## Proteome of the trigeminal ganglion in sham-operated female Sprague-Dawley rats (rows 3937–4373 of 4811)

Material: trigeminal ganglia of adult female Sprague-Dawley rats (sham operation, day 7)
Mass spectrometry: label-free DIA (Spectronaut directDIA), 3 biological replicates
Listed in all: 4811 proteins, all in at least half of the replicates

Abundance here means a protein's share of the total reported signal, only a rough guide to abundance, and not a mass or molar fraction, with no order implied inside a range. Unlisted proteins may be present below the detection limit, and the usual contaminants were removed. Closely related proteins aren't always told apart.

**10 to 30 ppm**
A0A0G2JUA8
A0A0G2JX92
A0A0H2UI14
A0A8I5ZKI4
A0A8I5ZWY7
A0A8I6A9K9
Aatk non-specific serine/threonine protein kinase
Abca5 Cholesterol transporter ABCA5
Abcb6 ATP-binding cassette sub-family B member 6
Abcc1 Multidrug resistance-associated protein 1
Abcd2 ATP-binding cassette sub-family D member 2
Acbd6 Acyl-CoA-binding domain-containing protein 6
Actr3b Actin related protein 3B
Adcy6 Adenylate cyclase type 6
Adgrg6 Adhesion G-protein coupled receptor G6
Adipoq 30 kDa adipocyte complement-related protein
Afap1 Actin filament-associated protein 1
Afap1l2 Actin filament-associated protein 1-like 2
Agap1 Arf-GAP with GTPase, ANK repeat and PH domain-containing protein 1
Agmo Alkylglycerol monooxygenase
Aif1 Allograft inflammatory factor 1
Amdhd2 N-acetylglucosamine-6-phosphate deacetylase
Amer2 APC membrane recruitment protein 2
Ap3m2 AP-3 complex subunit mu-2
Aplp2 Amyloid beta precursor like protein 2
Arhgap12 Rho GTPase-activating protein 12
Arhgap32 Rho GTPase activating protein 32
Arhgef10l Rho guanine nucleotide exchange factor 10-like protein
Arhgef18 Rho/Rac guanine nucleotide exchange factor 18
Arih2 E3 ubiquitin-protein ligase ARIH2
Arl6 ADP-ribosylation factor-like protein 6
Arrdc1 Arrestin domain-containing protein 1
Asb6 Ankyrin repeat and SOCS box-containing 6
Atg2a Autophagy related 2A
Atp2c1 Calcium-transporting ATPase type 2C member 1
Aup1 Lipid droplet-regulating VLDL assembly factor AUP1
Babam2 BRISC and BRCA1-A complex member 2
Bax Apoptosis regulator BAX
Bcap29 B-cell receptor-associated protein
Bclaf1 Mitochondrial fission regulator 2
Birc6 Dual E2 ubiquitin-conjugating enzyme/E3 ubiquitin-protein ligase BIRC6
Bltp1 Bridge-like lipid transfer protein family member 1
Bmpr1a Bone morphogenetic protein receptor type-1A
Braf non-specific serine/threonine protein kinase
Brcc3 Lys-63-specific deubiquitinase BRCC36
Bscl2 Seipin
C5 Complement C5
Camsap3 Calmodulin regulated spectrin-associated protein family, member 3
Cand2 Cullin-associated NEDD8-dissociated protein 2
Ccdc51 Mitochondrial potassium channel
Ccdc91 Coiled-coil domain-containing protein 91
Ccp110 Centriolar coiled-coil protein 110
Cdc123 Translation initiation factor eIF2 assembly protein
Cdh11 Cadherin 11
Cdk14 Cyclin-dependent kinase 14
Cemip2 hyaluronoglucosaminidase
Chadl Chondroadherin-like protein
Chmp6 Charged multivesicular body protein 6
Chn1 Chimaerin
Chp2 Calcineurin B homologous protein 2
Cirbp Cold-inducible RNA-binding protein
Clcc1 Chloride channel CLIC-like protein 1
Clcn3 H(+)/Cl(-) exchange transporter 3
Cnbp CCHC-type zinc finger nucleic acid binding protein
Coch Cochlin
Cog2 Conserved oligomeric Golgi complex subunit 2
Cog3 Conserved oligomeric Golgi complex subunit 3
Cog5 Conserved oligomeric Golgi complex subunit 5
Col11a2 Collagen alpha-2(XI) chain
Col4a6 Collagen type IV alpha 6 chain
Colec12 Collectin-12
Colgalt1 procollagen galactosyltransferase
Cope Coatomer subunit epsilon
Copz2 Coatomer subunit zeta
Cpeb2 Cytoplasmic polyadenylation element binding protein 2
Cpn2 Carboxypeptidase N subunit 2
Cpne4 Copine-4
Cracd Capping protein inhibiting regulator of actin dynamics
Crtc2 CREB-regulated transcription coactivator 2
Crybb1 Beta-crystallin B1
Csdc2 Cold shock domain-containing protein C2
Ctdp1 RNA polymerase II subunit A C-terminal domain phosphatase
Ctnnbip1 Beta-catenin-interacting protein 1
Cttnbp2nl CTTNBP2 N-terminal like
Cyria CYFIP related Rac1 interactor A
D3ZFQ1
D3ZV91
D4ACS9
Dcaf7 DDB1- and CUL4-associated factor 7
Ddhd1 DDHD domain containing 1
Ddr1 Epithelial discoidin domain-containing receptor 1
Dennd2b DENN domain containing 2B
Depdc5 GATOR1 complex protein DEPDC5
Derl2 Derlin
Dgki Diacylglycerol kinase iota
Dgkq Diacylglycerol kinase theta
Dgkz Diacylglycerol kinase zeta
Dhrs7b Dehydrogenase/reductase SDR family member 7B
Dmxl1 DmX-like protein 1
Dnaaf5 Dynein, axonemal, assembly factor 5
Dnajb12 DnaJ heat shock protein family (Hsp40) member B12
Dock4 Dedicator of cytokinesis protein 4
Dock6 Dedicator of cytokinesis 6
Dpyd Dihydropyrimidine dehydrogenase [NADP(+)]
Dtymk dTMP kinase
Dyrk1a Dual specificity tyrosine-phosphorylation-regulated kinase 1A
Ecsit Evolutionarily conserved signaling intermediate in Toll pathway, mitochondrial
Edc3 Enhancer of mRNA-decapping protein 3
Eef1akmt1 EEF1A lysine methyltransferase 1
Eepd1 Endonuclease/exonuclease/phosphatase family domain-containing protein 1
Efemp1 EGF-containing fibulin-like extracellular matrix protein 1
Efr3b EFR3 homolog B
Eif2ak4 eIF-2-alpha kinase GCN2
Eif2d Eukaryotic translation initiation factor 2D
Emc8 ER membrane protein complex subunit 8
Eml3 Echinoderm microtubule-associated protein-like 3
Eno3 Beta-enolase
Enpp3 Ectonucleotide pyrophosphatase/phosphodiesterase family member 3
Entpd3 Ectonucleoside triphosphate diphosphohydrolase 3
Eppk1 Epiplakin 1
Eps8 Epidermal growth factor receptor kinase substrate 8
Erbb3 Receptor tyrosine-protein kinase erbB-3
Exog Nuclease EXOG, mitochondrial
Exosc1 Exosome complex component CSL4
Exosc10 Exosome complex component 10
Exosc3 Ribosomal RNA-processing protein 40
Exosc6 Exosome complex component MTR3
Exosc9 Exosome complex component RRP45
Extl2 Exostosin-like 2
F8a1 40-kDa huntingtin-associated protein
Fadd FAS-associated death domain protein
Faim Fas apoptotic inhibitory molecule 1
Fam171a1 Family with sequence similarity 171, member A1
Fam219a Family with sequence similarity 219, member A
Fam50a Family with sequence similarity 50, member A
Fam98c Family with sequence similarity 98, member C
Fbln2 Fibulin-2
Fbln5 Fibulin-5
Fbxl15 F-box/LRR-repeat protein 15
Fbxo41 F-box protein 41
Fbxw17 F-box and WD-40 domain protein 17
Fen1 Flap endonuclease 1
Fermt3 FERM domain containing kindlin 3
Fez1 Fasciculation and elongation protein zeta-1
Fhl2 Four and a half LIM domains protein 2
Fmo1 Flavin-containing monooxygenase 1
Frg1 Protein FRG1
Gad1 Glutamate decarboxylase 1
Gatad2b GATA zinc finger domain containing 2B
Gatd1 Glutamine amidotransferase-like class 1 domain-containing protein 1
Gba2 Non-lysosomal glucosylceramidase
Gbp2 Guanylate-binding protein 2
Gde1 Glycerophosphodiester phosphodiesterase 1
Gemin5 Gem-associated protein 5
Gfm2 Ribosome-releasing factor 2, mitochondrial
Gfra1 GDNF family receptor alpha-1
Gfra2 GDNF family receptor alpha-2
Ggact Gamma-glutamylaminecyclotransferase
Gldc Glycine cleavage system P protein
Gna12 Guanine nucleotide-binding protein subunit alpha-12
Golga2 Golgin subfamily A member 2
Golga4 Golgin subfamily A member 4
Golga5 Golgin subfamily A member 5
Golgb1 Golgin B1
Gpaa1 Glycosylphosphatidylinositol anchor attachment 1
Gpr158 Metabotropic glycine receptor
Gpr89b G protein-coupled receptor 89B
Grpel1 GrpE protein homolog 1, mitochondrial
Gulp1 PTB domain-containing engulfment adapter protein 1
Habp4 Intracellular hyaluronan-binding protein 4
Hax1 HCLS1-associated protein X-1
Hccs Holocytochrome c-type synthase
Hcls1 Hematopoietic cell specific Lyn substrate 1
Hecw2 HECT-type E3 ubiquitin transferase
Hikeshi Protein Hikeshi
Hk2 Hexokinase-2
Hmgcl Hydroxymethylglutaryl-CoA lyase, mitochondrial
Hmgn5 High mobility group nucleosome-binding domain-containing protein 5
Homer1 Homer protein homolog 1
Homer3 Homer protein homolog 3
Hspa14 Heat shock 70 kDa protein 14
Htatsf1 17S U2 SnRNP complex component HTATSF1
Icam1 Intercellular adhesion molecule 1
Iffo1 Intermediate filament family orphan 1
Ift140 Intraflagellar transport protein 140 homolog
Igf2 Insulin-like growth factor 2
Igfals Insulin-like growth factor-binding protein complex acid labile subunit
Igfbp5 Insulin-like growth factor-binding protein 5
Inpp5b Type II inositol 1,4,5-trisphosphate 5-phosphatase
Itga1 Integrin alpha-1
Itgb3 Integrin beta-3
Jam2 Junctional adhesion molecule B
Jcad Junctional cadherin 5 associated
Kalrn Kalirin
Kbtbd3 Kelch repeat and BTB domain containing 3
Kcnj13 Inward rectifier potassium channel 13
Kif1c Kinesin-like protein KIF1C
Kif3c Kinesin-like protein KIF3C
Klhdc4 Kelch domain containing 4
Klhl4 Kelch-like family member 4
Kpna4 Karyopherin subunit alpha 4
Lamc3 Laminin subunit gamma 3
Ldlr Low-density lipoprotein receptor
Lig3 DNA ligase
Lmcd1 LIM and cysteine-rich domains protein 1
Lrrc1 Leucine rich repeat containing 1
Lrrfip2 Leucine-rich repeat flightless-interacting protein 2
Luc7l1 LUC7-like
Luc7l3 Luc7-like protein
Lyrm7 Complex III assembly factor LYRM7
Macrod2 Mono-ADP ribosylhydrolase 2
Maged2 Melanoma-associated antigen D1
Magi3 Membrane-associated guanylate kinase, WW and PDZ domain-containing protein 3
Mapk11 mitogen-activated protein kinase
Mapk8ip1 C-Jun-amino-terminal kinase-interacting protein 1
Mia2 MIA SH3 domain ER export factor 2
Mib1 E3 ubiquitin-protein ligase MIB1
Miga2 Mitoguardin 2
Mocs2 Molybdopterin synthase catalytic subunit
Mocs3 Adenylyltransferase and sulfurtransferase MOCS3
Mre11 Double-strand break repair protein MRE11
Mrps30 Mitochondrial ribosomal protein S30
Mrps7 Small ribosomal subunit protein uS7m
Mtif2 Mitochondrial translational initiation factor 2
Mtm1 Myotubularin
Mtmr1 phosphatidylinositol-3,5-bisphosphate 3-phosphatase
Mtrex Mtr4 exosome RNA helicase
Mtss1 MTSS I-BAR domain containing 1
Mtss2 MTSS I-BAR domain containing 2
Myo1a Unconventional myosin-Ia
Myof Myoferlin
Naa20 N-alpha-acetyltransferase 20
Nasp Nuclear autoantigenic sperm protein
Ndufaf7 Protein arginine methyltransferase NDUFAF7, mitochondrial
Nek1 non-specific serine/threonine protein kinase
Nelfb Negative elongation factor complex member B
Nf2 Merlin
Nfkb1 Nuclear factor NF-kappa-B p105 subunit
Nmi N-myc (and STAT) interactor
Nmrk1 Nicotinamide riboside kinase 1
Nmt2 Glycylpeptide N-tetradecanoyltransferase
Np4 Defensin alpha 4
Nucb2 Nucleobindin-2
Nudt12 NAD-capped RNA hydrolase NUDT12
Nup153 Nuclear pore complex protein Nup153
Nup35 Nucleoporin NUP35
Nup54 Nuclear pore complex protein Nup54
Os9 Endoplasmic reticulum lectin
Osbpl9 Oxysterol-binding protein
P2ry12 P2Y purinoceptor 12
P4htm Transmembrane prolyl 4-hydroxylase
Pag1 Phosphoprotein associated with glycosphingolipid-enriched microdomains 1
Pakap Paralemmin A kinase anchor protein
Parp14 Poly [ADP-ribose] polymerase
Patj InaD-like protein
Pcdh7 Protocadherin 7c
Pdk2 [Pyruvate dehydrogenase (acetyl-transferring)] kinase isozyme 2, mitochondrial
Pds5a Sister chromatid cohesion protein PDS5 homolog A
Pex11b Peroxisomal biogenesis factor 11 beta
Pgam5 Serine/threonine-protein phosphatase PGAM5, mitochondrial
Pgap1 GPI inositol-deacylase
Phactr2 Phosphatase and actin regulator
Pih1d1 PIH1 domain-containing protein 1
Pip4k2c Phosphatidylinositol 5-phosphate 4-kinase type-2 gamma
Pld1 Phospholipase D1
Pld4 Phospholipase D family, member 4
Plekhh1 Pleckstrin homology, MyTH4 and FERM domain containing H1
Plekho2 Pleckstrin homology domain containing O2
Plod3 Multifunctional procollagen lysine hydroxylase and glycosyltransferase LH3
Pltp Phospholipid transfer protein
Pmvk Phosphomevalonate kinase
Pnn Pinin
Pnpla2 Patatin-like phospholipase domain-containing protein 2
Polr1c DNA-directed RNA polymerases I and III subunit RPAC1
Polr2c RNA polymerase II subunit C
Ppp1r12b Protein phosphatase 1 regulatory subunit
Ppp1r13b Protein phosphatase 1, regulatory subunit 13B
Ppp4r1 Serine/threonine-protein phosphatase 4 regulatory subunit 1
Ppp4r3a SMEK homolog 1
Ppp4r4 Serine/threonine-protein phosphatase 4 regulatory subunit 4
Ppp6r2 Protein phosphatase 6, regulatory subunit 2
Prex1 Phosphatidylinositol 3,4,5-trisphosphate-dependent Rac exchanger 1 protein
Prkar1b cAMP-dependent protein kinase type I-beta regulatory subunit
Pten Phosphatidylinositol 3,4,5-trisphosphate 3-phosphatase and dual-specificity protein phosphatase PTEN
Pter N-acetyltaurine hydrolase
Ptpn13 Tyrosine-protein phosphatase non-receptor type 13
Ptpn6 Tyrosine-protein phosphatase non-receptor type 6
Ptprg protein-tyrosine-phosphatase
Ptprm protein-tyrosine-phosphatase
Pum2 Pumilio RNA-binding family member 2
Purg Purine-rich element binding protein G
Qprt Nicotinate-nucleotide pyrophosphorylase [carboxylating]
Rab1b Ras-related protein Rab-1B
Rab3ip Rab-3A-interacting protein
Rabgap1l RAB GTPase activating protein 1-like
Ranbp6 Ran-binding protein 6
Rapgef1 CRK SH3-binding GNRP
Raph1 Ras association (RalGDS/AF-6) and pleckstrin homology domains 1
Rb1cc1 RB1-inducible coiled-coil protein 1
Rbm10 RNA-binding protein 10
Rbm12 RNA-binding protein 12
Rcbtb1 RCC1 and BTB domain containing protein 1
Rcsd1 RCSD domain containing 1
Rdh16 Retinol dehydrogenase 16
Reps2 RALBP1 associated Eps domain containing 2
RGD1309362 Similar to interferon-inducible GTPase
Rgn Regucalcin
Rhof Ras homolog family member F, filopodia associated
Rint1 RAD50-interacting protein 1
Rnps1 RNA-binding protein with serine-rich domain 1
Rpap3 RNA polymerase II-associated protein 3
Rpl37a Large ribosomal subunit protein eL43
Rufy2 RUN and FYVE domain containing 2
Rundc3a RUN domain-containing protein 3A
S1pr5 Sphingosine 1-phosphate receptor 5
Sap18 Histone deacetylase complex subunit SAP18
Sart1 U4/U6.U5 tri-snRNP-associated protein 1
Scaf4 SR-related CTD-associated factor 4
Scg2 Secretogranin-2
Scly Selenocysteine lyase
Scn1b Sodium channel regulatory subunit beta-1
Sec24a SEC24 homolog A, COPII coat complex component
Sema3b Semaphorin-3B
Sepsecs O-phosphoseryl-tRNA(Sec) selenium transferase
Sergef Secretion regulating guanine nucleotide exchange factor
Serinc1 RNA-directed DNA polymerase
Serpina4 Serpin family A member 4
Sf3a2 Splicing factor 3A subunit 2
Sf3b5 Splicing factor 3B subunit 5
Sgcb Beta-sarcoglycan
Sgce Epsilon-sarcoglycan
Sgsm1 Small G protein signaling modulator 1
Sh3tc2 SH3 domain and tetratricopeptide repeats 2
Shpk Sedoheptulokinase
Shroom1 Shroom family member 1
Shtn1 Shootin-1
Sil1 Nucleotide exchange factor SIL1
Sipa1 Signal-induced proliferation-associated protein 1
Sirt3 Sirtuin 3
Slc17a6 Vesicular glutamate transporter 2
Slc22a23 Solute carrier family 22 member 23
Slc29a3 Equilibrative nucleoside transporter 3
Slc35b4 Solute carrier family 35 member B4
Slc39a10 Solute carrier family 39 member 10
Slc43a2 Large neutral amino acids transporter small subunit 4
Slc8a1 Sodium/calcium exchanger 1
Sltm SAFB-like transcription modulator
Smpd1 Sphingomyelin phosphodiesterase
Smpd3 Sphingomyelin phosphodiesterase 3
Snrpb2 Small nuclear ribonucleoprotein polypeptide B2
Snx7 Sorting nexin 7
Soat1 Sterol O-acyltransferase 1
Son SON DNA and RNA binding protein
Spata13 Spermatogenesis associated 13
Sphk1 Sphingosine kinase 1
Spock2 SPARC/osteonectin, cwcv and kazal like domains proteoglycan 2
Sptlc2 Serine palmitoyltransferase 2
Srgap1 SLIT-ROBO Rho GTPase activating protein 1
Srsf6 Serine/arginine-rich splicing factor 6
Stag2 Cohesin subunit SA
Stard5 StAR-related lipid transfer protein 5
Stim2 Stromal interaction molecule 2
Stk25 non-specific serine/threonine protein kinase
Stk38 non-specific serine/threonine protein kinase
Stx1a Syntaxin-1A
Stxbp5l Syntaxin binding protein 5L
Sun1 Sad1 and UNC84 domain containing 1
Supt5h Transcription elongation factor SPT5
Supt6h Transcription elongation factor SPT6
Sv2b Synaptic vesicle glycoprotein 2B
Sv2c Synaptic vesicle glycoprotein 2C
Syne2 Nesprin-2
Syt12 Synaptotagmin-12
Tacc2 Transforming, acidic coiled-coil containing protein 2
Taf15 TATA-box binding protein associated factor 15
Tapt1 Transmembrane anterior posterior transformation 1
Tatdn1 Deoxyribonuclease TATDN1
Tax1bp1 Tax1-binding protein 1 homolog
Tbc1d24 TBC1 domain family member 24
Tbc1d4 TBC1 domain family, member 4
Tbck TBC1 domain containing kinase
Tcerg1 Transcription elongation regulator 1
Tdrkh Tudor and KH domain containing
Tex264 Testis expressed 264
Tfam Transcription factor A, mitochondrial
Tfb1m Dimethyladenosine transferase 1, mitochondrial
Tgfb1i1 Transforming growth factor beta-1-induced transcript 1 protein
Thoc6 THO complex subunit 6 homolog
Tmed2 Transmembrane emp24 domain-containing protein 2
Tmem143 Transmembrane protein 143
Tmem201 Transmembrane protein 201
Tmem67 Meckelin
Tmf1 TATA element modulatory factor 1
Tp53rka non-specific serine/threonine protein kinase
Tpp1 Tripeptidyl-peptidase 1
Traf6 TNF receptor-associated factor 6
Trappc2b Trafficking protein particle complex subunit 2B
Trim56 E3 ubiquitin-protein ligase TRIM56
Trip12 E3 ubiquitin-protein ligase TRIP12
Tspan14 Tetraspanin
Ttbk1 non-specific serine/threonine protein kinase
Ttbk2 Tau tubulin kinase 2
Ttc39c Tetratricopeptide repeat protein 39C
Ttc9c Tetratricopeptide repeat protein 9C
Ttgn1 Trans-Golgi network integral membrane protein TGN38
Tubgcp3 Tubulin gamma complex component 3
Tulp3 TUB like protein 3
Txnl4a N-terminal amino-acid N(alpha)-acetyltransferase NatA
U2surp U2 snRNP-associated SURP motif-containing protein
Ubtf Nucleolar transcription factor 1
Uchl5 Ubiquitin carboxyl-terminal hydrolase
Unc119b Malectin
Upp1 Uridine phosphorylase
Uqcc1 Ubiquinol-cytochrome c reductase complex assembly factor 1
Usp25 Ubiquitin carboxyl-terminal hydrolase 25
Usp6nl USP6 N-terminal-like protein
Vamp8 Vesicle-associated membrane protein 8
Vps37b VPS37B subunit of ESCRT-I
Vps8 VPS8 subunit of CORVET complex
Vwf von Willebrand factor
Wasf3 Wiskott-Aldrich syndrome protein family member
Washc1 WASH complex subunit 1
Wbp11 WW domain-binding protein 11
Wdr26 WD repeat-containing protein 26
Wdr41 WD repeat domain 41
Wdr45b WD repeat domain phosphoinositide-interacting protein 3
Wdr81 WD repeat-containing protein 81
Wdr82 WD repeat domain 82
Wwc2 WW and C2 domain containing 2
Xpot Exportin-T
Xrn2 5'-3' exoribonuclease
Yars2 Tyrosine--tRNA ligase, mitochondrial
Yod1 Ubiquitin thioesterase OTU1
Zfand2b AN1-type zinc finger protein 2B
Zhx2 Zinc fingers and homeoboxes protein 2
Zmat2 histidine--tRNA ligase
Zw10 Centromere/kinetochore protein zw10 homolog